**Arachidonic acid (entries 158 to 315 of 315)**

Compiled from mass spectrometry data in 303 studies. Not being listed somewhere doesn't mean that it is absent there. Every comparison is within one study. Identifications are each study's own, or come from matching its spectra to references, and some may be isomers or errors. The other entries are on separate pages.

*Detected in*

  kidney cortex (Mus musculus) | 1 study
  small intestine contents (Mus musculus) | 1 study
  cecal contents (Mus musculus with Clostridium sporogenes) | 1 study
  feces (Mus musculus with Clostridium sporogenes) | 1 study
  urine (Mus musculus) | 1 study
  soft tissue sarcoma (Mus musculus) | 1 study
  cecal contents (Mus musculus with Bacteroides thetaiotaomicron with Clostridium sporogenes with Escherichia coli) | 1 study
  cecal contents (Mus musculus with Bacteroides thetaiotaomicron with Clostridium sporogenes with Escherichia coli with Clostridioides difficile) | 1 study
  blood plasma (Mus musculus with Plasmodium chabaudi) | 1 study
  duodenum (Mus musculus) | 1 study
  cecum (Mus musculus with Escherichia coli) | 1 study
  tumor-infiltrating neutrophils (Mus musculus) | 1 study
  Fh1fl/fl cells (Mus musculus) | 1 study
  Fh1-/- cells (Mus musculus) | 1 study
  heart ventricle (Mus musculus) | 1 study
  subcutaneous adipose tissue (Mus musculus) | 1 study
  alveolar macrophages (Mus musculus) | 1 study
  blood CD8+ T cells (Mus musculus) | 1 study
  spleen and lymph node CD8+ T cells (Mus musculus) | 1 study
  blood serum (Mus musculus with Toxoplasma gondii) | 1 study
  peripheral blood mononuclear cells (Mus musculus) | 1 study
  spleen macrophages (Mus musculus) | 1 study
  liver macrophages (Mus musculus) | 1 study
  cultured kidney cells (Mus musculus) | 1 study
  colon contents (Mus musculus) | 1 study
  small intestine (Mus musculus) | 1 study
  embryonic liver (Mus musculus) | 1 study
  embryonic cerebrospinal fluid (Mus musculus) | 1 study
  colon mucosa (Mus musculus) | 1 study
  proximal small intestine contents (Mus musculus) | 1 study
  mid small intestine contents (Mus musculus) | 1 study
  distal small intestine contents (Mus musculus) | 1 study
  cecal contents (Mus musculus with Tritrichomonas musculis) | 1 study
  cecum (Mus musculus with Tritrichomonas musculis) | 1 study
  blood serum (Mus musculus with Tritrichomonas musculis) | 1 study
  MC38 tumor (Mus musculus) | 1 study
  feces (Mus musculus with Limosilactobacillus reuteri) | 1 study
  spleen (Mus musculus) | 1 study
  bronchoalveolar lavage fluid (Mus musculus) | 1 study
  bone marrow-derived macrophages (Mus musculus with Escherichia coli) | 1 study
  microglia (Mus musculus) | 1 study
  hippocampus (Rattus norvegicus) | 1 study
  hypothalamus (Rattus norvegicus) | 1 study
  duodenum (Rattus norvegicus) | 1 study
  ileum (Rattus norvegicus) | 1 study
  brain (Rattus norvegicus) | 1 study
  amniotic fluid (Rattus norvegicus) | 1 study
  distal colon (Rattus norvegicus) | 1 study
  colon (Rattus norvegicus) | 1 study
  intestinal neoplasm (Rattus norvegicus) | 1 study
  heart (Rattus norvegicus) | 1 study
  blood serum (Rattus norvegicus) | 1 study
  esophageal epithelium (Rattus norvegicus) | 1 study
  urine (Rattus norvegicus) | 1 study
  cerebral cortex (Rattus norvegicus) | 1 study
  feces (Sus scrofa) | 1 study
  feces (Sus scrofa with Escherichia coli) | 1 study
  cultured cells (Symbiodinium microadriaticum) | 1 study
  blood plasma (Tamiasciurus hudsonicus) | 1 study
  cultured cells (Toxoplasma gondii) | 1 study
  tachyzoites (Toxoplasma gondii) | 1 study
  tadpole (Xenopus tropicalis) | 1 study
  tail (Xenopus tropicalis) | 1 study
  dental plaque (microbial community with Homo sapiens) | 1 study
  open ocean surface seawater (microbial community) | 1 study
  feces (microbial community with Canis lupus familiaris) | 1 study

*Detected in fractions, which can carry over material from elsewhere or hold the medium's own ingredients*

  BeWo cells, culture medium (Homo sapiens) | 1 study
  breast milk, fat fraction (Homo sapiens) | 1 study
  induced neural stem cells, culture medium (Homo sapiens) | 1 study
  erythrocyte culture medium, culture medium (Homo sapiens) | 1 study
  erythrocyte culture medium, culture medium (Homo sapiens with Babesia divergens) | 1 study
  spinal cord, myelin (Mus musculus) | 1 study
  endothelial cells, extracellular vesicles (Mus musculus) | 1 study
  brain, tissue homogenate supernatant (Mus musculus with Staphylococcus aureus) | 1 study
  galea, tissue homogenate supernatant (Mus musculus with Staphylococcus aureus) | 1 study
  periprosthetic tissue, tissue homogenate supernatant (Mus musculus with Staphylococcus aureus) | 1 study
  bone marrow-derived macrophages, culture medium (Mus musculus) | 1 study
  gastrocnemius muscle, mitochondria (Rattus norvegicus) | 1 study

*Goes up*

  human A375 melanoma cells; vemurafenib-resistant vs parental: 15-fold (n=4)
  blood plasma of mice; db/db diabetic vs db/m control: 1.8-fold (n=5)
  plasma of mice bearing A375 human melanoma xenografts; long-chain triglyceride ketogenic diet vs control diet: 1.6-fold (n=11)
  blood plasma of male C57BL/6 mice; high-fat diet for 10 weeks vs chow diet, both in adult mice: 4-fold (n=10)
  blood plasma of untrained adult men in the moderate-intensity exercise arm; 3 h after moderate-intensity exercise vs before exercise: 3.5-fold (n=9)
  blood plasma of untrained adult men in the sprint-interval exercise arm; 3 h after sprint-interval exercise vs before exercise: 2.5-fold (n=10)
  serum of patients with multiple sclerosis; secondary progressive MS vs benign MS: 1.7-fold (n=13)
  serum from people; early disseminated Lyme disease vs healthy controls: 2.3-fold (n=176)
  serum from people; early localized Lyme disease vs healthy controls: 2-fold (n=153)
  serum of Brahman calves; 4 days after weaning vs at weaning, in calm female calves: 1.8-fold (n=5)
  serum of 15-month-old male mice; 4 h fast vs fed, wild type: 1.7-fold (n=6)
  serum of 15-month-old male mice; 16 h fast vs fed, SIRT1 overexpression: 1.7-fold (n=7)
  serum of 15-month-old male mice; 4 h fast vs fed, SIRT1 overexpression: 1.9-fold (n=7)
  serum of 15-month-old male mice; 16 h fast vs fed, SIRT6 overexpression: 1.6-fold (n=6)
  serum of 15-month-old male mice; 4 h fast vs fed, SIRT6 overexpression: 1.5-fold (n=6)
  serum of pet dogs; diabetic vs healthy, both fed: 2.3-fold (n=6)
  serum of 6-week-old female CB-17 SCID mice; high-fat diet vs normal diet: 1.7-fold (n=5)
  bone marrow-derived macrophages from mice, cultured with L929-conditioned medium; LPS priming and ATP stimulation vs untreated: 8.8-fold (n=4)
  supernatants of polarized bone marrow-derived macrophages from female mice (polarization phenotype not specified per column); SACM (1%, 3 h) vs untreated, wild type: 25-fold (n=4)
  supernatants of polarized bone marrow-derived macrophages from male mice (polarization phenotype not specified per column); SACM (1%, 3 h) vs untreated, wild type: 13-fold (n=5)
  bronchoalveolar lavage fluid of adult male C57BL/6 mice; bleomycin (1 week) vs saline: 4.2-fold (n=6)
  bronchoalveolar lavage fluid of adult male C57BL/6 mice; bleomycin (2 weeks) vs saline: 4.7-fold (n=6)
  bronchoalveolar lavage fluid of adult male C57BL/6 mice; bleomycin (4 weeks) vs saline: 1.8-fold (n=6)
  activated splenic naive CD8+ T cells from male C57BL/6J mice, cultured with anti-CD3, anti-CD28 and IL-2 for 24 h; G6pd knockout vs G6pd control: 45-fold (n=3)
  cecal contents of C57BL/6J mice; high-fat diet (placebo water) vs chow diet: 4.2-fold (n=3)
  cecal content of cefoperazone-treated adult C57BL/6 mice; 30 h after C. difficile challenge vs before challenge: 11-fold (n=7)
  cecum of male C57BL/6J mice; high-fat high-sucrose (western) diet vs chow diet: 2.6-fold (n=3)
  colon of rats; AOM vs control: 2-fold (n=3)
  colon of female mice; high-fat diet vs low-fat diet, in wild type: 2.4-fold (n=8)
  human stool samples; Crohn's disease vs non-IBD controls: 2.8-fold (n=56)
  human stool samples; ulcerative colitis vs non-IBD controls: 2.5-fold (n=56)
  stool of healthy adult volunteers; exclusive enteral nutrition diet vs omnivore diet: 1.5-fold (n=10)
  human feces; colorectal adenoma vs healthy controls: 1.8-fold (n=30)
  human feces; colorectal cancer vs healthy controls: 1.9-fold (n=30)
  mouse Fh1-/- kidney-derived cell clones CL1 and CL19 vs mouse Fh1fl/fl kidney-derived cells; Fh1 knockout vs Fh1fl/fl, both with non-targeting siRNA: 2.6-fold (n=5)
  human K562 cells; 1000 nM methotrexate (24 h) vs vehicle: 2-fold (n=10)
  WM3311 human melanoma xenograft tumors in mice; long-chain triglyceride ketogenic diet vs control diet: 1.8-fold (n=9)
  WM3311 human melanoma xenograft tumors in mice; LCT-MCT ketogenic diet vs control diet: 2.5-fold (n=9)
  FACS-sorted microglia from brains of mice; APP knock-in vs no APP knock-in, wild-type Gpr34, 8 months old: 2-fold (n=10)
  red blood cells of mice; 8 Gy irradiation vs not irradiated, after saline infusion: 1.5-fold (n=4)
  red blood cells of mice; 8 Gy irradiation vs not irradiated, after iron dextran infusion: 1.6-fold (n=5)
  sciatic nerve of male C57BL/6 mice; high-fat diet vs control diet, at 24 weeks: 1.8-fold (n=9)
  oncocytic (Hürthle cell) thyroid tumor tissue from people vs normal thyroid tissue from people; Hürthle cell tumor vs normal thyroid: 2.4-fold (n=18)
  whole Caenorhabditis elegans worms; fasting for 4 hours vs fed ad libitum: 1.6-fold (n=3)

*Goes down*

  human A375 melanoma cells; ranolazine vs no ranolazine in vemurafenib-resistant cells: 3.1-fold (n=4)
  EDTA blood samples from adolescents; 270 min into clamp vs baseline, in PCOS: 2-fold (n=18)
  blood plasma of fasting northern elephant seals; 60 min vs 0 min of insulin infusion, late fasting: 3.7-fold (n=4)
  blood plasma of non-obese diabetic (NOD) mice; type 1 diabetes (hyperglycemic) vs non-diabetic: 1.8-fold (n=30)
  plasma of northern elephant seal pups fasting 1-2 weeks after weaning; 60 min after insulin vs before insulin: 1.6-fold (n=4)
  plasma of adult male Sprague-Dawley rats; albiflorin vs saline, in chronically stressed rats: 1.7-fold (n=8)
  blood plasma of male F344 Pirc rats; EPA-FFA vs control diet: 3.5-fold (n=7)
  blood plasma of male F344 Pirc rats; low-dose TP-252 vs control diet: 3.6-fold (n=7)
  blood plasma of male F344 Pirc rats; high-dose TP-252 vs control diet: 12-fold (n=7)
  blood plasma of male F344 Pirc rats; high-dose TP-252 plus naproxen vs control diet: 9.9-fold (n=7)
  serum of mice; 8% hypoxia for 2 days vs normoxia: 1.5-fold (n=8)
  serum of human adults; sepsis-induced indirect ARDS vs non-ARDS controls: 2.1-fold (n=30)
  serum of human adults; sepsis-induced direct ARDS vs non-ARDS controls: 2.2-fold (n=30)
  blood serum of adults; ankylosing spondylitis vs healthy control: 1.7-fold (n=67)
  bone marrow-derived macrophages from mice, cultured with L929-conditioned medium; JX06 vs no JX06, both LPS-primed and ATP-stimulated: 2.3-fold (n=4)
  cecal contents of male 129S1 mice fed a high-fat diet vs cecal contents of male C57BL/6J mice fed a high-fat diet; 129S1 vs C57BL/6J: 6.5-fold (n=6)
  cecal contents of male 129S6 mice fed a high-fat diet vs cecal contents of male C57BL/6J mice fed a high-fat diet; 129S6 vs C57BL/6J: 5.3-fold (n=6)
  brain cortex of rats; post-stroke depression model vs sham operation: 4.7-fold (n=6)
  colon of rats; fish oil vs control: 1.8-fold (n=3)
  colon of rats; fish oil vs no fish oil, both with AOM: 1.7-fold (n=3)
  tumor-adjacent normal colon of male F344 Pirc rats; EPA-FFA vs control diet: 1.6-fold (n=7)
  tumor-adjacent normal colon of male F344 Pirc rats; high-dose TP-252 vs control diet: 2.7-fold (n=7)
  luminal contents of the distal small intestine of C57BL/6 mice; amoxicillin vs vehicle: 1.7-fold (n=6)
  stool of healthy adult volunteers; vegan diet vs omnivore diet: 2.3-fold (n=8)
  stool of people with primary Clostridioides difficile infection; week 4 vs week 1 after diagnosis: 3-fold (n=36)
  feces of infants and young children; age 24 months vs birth: 2.3-fold (n=40)
  feces of children; 6 months vs 2.5 months of age: 6.3-fold (n=192)
  feces of children; 14 months vs 6 months of age: 1.9-fold (n=192)
  feces of adult C57BL/6 mice; Altered Schaedler Flora colonization vs germ-free: 1.9-fold (n=7)
  feces of adult C57BL/6 mice; specific-pathogen-free microbiota vs germ-free: 1.5-fold (n=6)
  heart tissue of mice; CHCHD10 S55L mutant vs wild type at 125 days: 1.7-fold (n=6)
  uterine fluid of Holstein dairy cows; cows with metritis vs matched cows without metritis, on the day of metritis diagnosis: 7.1-fold (n=52)
  whole workers of the forest ant Aphaenogaster picea; two-week acclimation at 4 °C vs room temperature control: 13-fold (n=4)

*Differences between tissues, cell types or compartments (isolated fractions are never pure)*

  Mus musculus; bone marrow-derived macrophages vs resident peritoneal macrophages: 7.1-fold higher (n=6)
  Homo sapiens; cord blood vs first trimester maternal plasma: 2.6-fold higher (n=44)
  Mus musculus tissue homogenate supernatant; galea vs brain, day 3 post-infection: 4-fold lower (n=5)